**Chromosome partition protein Smc (smc) in Pseudomonas aeruginosa**

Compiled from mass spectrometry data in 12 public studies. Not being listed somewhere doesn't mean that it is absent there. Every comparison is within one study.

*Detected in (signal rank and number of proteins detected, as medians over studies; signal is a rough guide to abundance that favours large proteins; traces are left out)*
- cultured cells (Pseudomonas aeruginosa with Pseudomonas phage WCHPA-P1)  rank 930 of 3400 (1 study)
- cultured cells (Pseudomonas aeruginosa with Pseudomonas phage phiKZ)  rank 1100 of 3000 (2 studies, 670 to 1500)
- cultured cells  rank 1400 of 3100 (10 studies, middle half 1100 to 1500)